== CELE_E02H4.6 – non-specific serine/threonine protein kinase, Caenorhabditis elegans ==

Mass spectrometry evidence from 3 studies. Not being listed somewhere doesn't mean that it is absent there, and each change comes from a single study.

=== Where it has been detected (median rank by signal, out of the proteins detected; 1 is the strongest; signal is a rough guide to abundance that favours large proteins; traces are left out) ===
• whole animal	no. 2500 of 6000 (1 study)

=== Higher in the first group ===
• whole L1 larvae of Caenorhabditis elegans (wild type N2) | UV-B (60 mJ/cm2, 6 h) vs mock treatment | 4.5-fold (n=5)
• whole L1 larvae of Caenorhabditis elegans lin-52(n771) mutants | UV-B (60 mJ/cm2, 6 h) vs mock treatment | 2.1-fold (n=5)

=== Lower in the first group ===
• whole adult Caenorhabditis elegans worms fed E. coli HT115 | tif-1A RNAi vs control RNAi at adult day 12 | 1.5-fold (n=5)